Proteins co-purifying with GFP-tagged TDIF short isoform from hydrogen peroxide-treated human HEK293T cells

HEK293T cells were transfected with either GFP alone or GFP fused to the short isoform of TDIF, a putative mitotic assembly protein that the study implicates in repair of oxidative single-strand DNA breaks. After exposure to 10 µM hydrogen peroxide, GFP-tagged proteins were isolated on GFP-Trap beads. Proteins recovered more strongly with the TDIF bait than with GFP alone are candidate partners of this isoform.

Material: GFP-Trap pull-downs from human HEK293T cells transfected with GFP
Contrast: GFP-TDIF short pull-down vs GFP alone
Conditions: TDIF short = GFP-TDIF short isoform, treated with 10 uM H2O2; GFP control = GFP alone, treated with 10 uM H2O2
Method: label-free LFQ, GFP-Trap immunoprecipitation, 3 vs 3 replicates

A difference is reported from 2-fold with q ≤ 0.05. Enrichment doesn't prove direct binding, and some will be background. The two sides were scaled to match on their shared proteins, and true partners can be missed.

Of 116 proteins compared, 14 were enriched.

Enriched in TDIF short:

| gene name | protein | fold |
| --- | --- | --- |
| RPL30 | Large ribosomal subunit protein eL30 | 78-fold |
| MCM5 | DNA replication licensing factor MCM5 | 12-fold |
| RPS27A | Ubiquitin-ribosomal protein eS31 fusion protein | 11-fold |
| SDHB | Succinate dehydrogenase [ubiquinone] iron-sulfur subunit, mitochondrial | 6.8-fold |
| MTHFD1 | C-1-tetrahydrofolate synthase, cytoplasmic | 5.7-fold |
| MCM3 | DNA replication licensing factor MCM3 | 5.3-fold |
| MPG | DNA-3-methyladenine glycosylase | 3.6-fold |
| TXN | Thioredoxin | 2.9-fold |
| SDHA | Succinate dehydrogenase [ubiquinone] flavoprotein subunit, mitochondrial | 2.9-fold |
| KHSRP | Far upstream element-binding protein 2 | 2.7-fold |

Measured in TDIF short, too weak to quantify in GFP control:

| gene | name | replicates detected |
| --- | --- | --- |
| RPL23A | Large ribosomal subunit protein uL23 | 3/3 |
| SNRPC | U1 small nuclear ribonucleoprotein C | 3/3 |
| MRPS11 | Small ribosomal subunit protein uS11m | 3/3 |
| CNBP | CCHC-type zinc finger nucleic acid binding protein | 3/3 |

Few proteins stand out over the GFP control. They include the replicative helicase subunits MCM3 and MCM5, the base-excision repair glycosylase MPG and thioredoxin, together with several ribosomal proteins and succinate dehydrogenase subunits that may be nonspecific binders.